# Inosine-5'-monophosphate dehydrogenase (IMPDH), Homo sapiens

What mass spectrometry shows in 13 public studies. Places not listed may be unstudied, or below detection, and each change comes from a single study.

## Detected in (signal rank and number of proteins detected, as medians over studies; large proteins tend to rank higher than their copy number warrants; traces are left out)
- A375R cells	no. 210 of 5600 (1 study)
- PSN1 cells	no. 260 of 8900 (1 study)
- Caki-1 cells	no. 140 of 2200 (1 study)
- LM2 cells	no. 300 of 7400 (1 study)
- LNCaP-abl cells	no. 190 of 1900 (1 study)
- SW1463 cells	no. 550 of 8600 (1 study)
- HMC3 cells	no. 670 of 8200 (1 study)
- gingival fibroblasts (Homo sapiens with Human alphaherpesvirus 1)	no. 650 of 5200 (1 study)
- BPH1 cells	no. 390 of 1600 (1 study)
- breast	no. 1800 of 7300 (1 study)
- thoracic aorta	no. 1700 of 6800 (1 study)
- coronary artery smooth muscle cells	no. 2000 of 4000 (1 study)
- neutrophils	no. 1700 of 2500 (1 study)

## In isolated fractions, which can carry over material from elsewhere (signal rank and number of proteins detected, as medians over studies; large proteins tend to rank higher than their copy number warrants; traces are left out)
- KU812 cells, RNA-binding proteome	no. 340 of 1400 (1 study)

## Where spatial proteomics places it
- cytosol	iNeurons

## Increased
- surgically resected breast tissue from patients with triple-negative breast cancer; triple-negative breast tumor vs matched adjacent non-tumor tissue: 1.9× (n=9)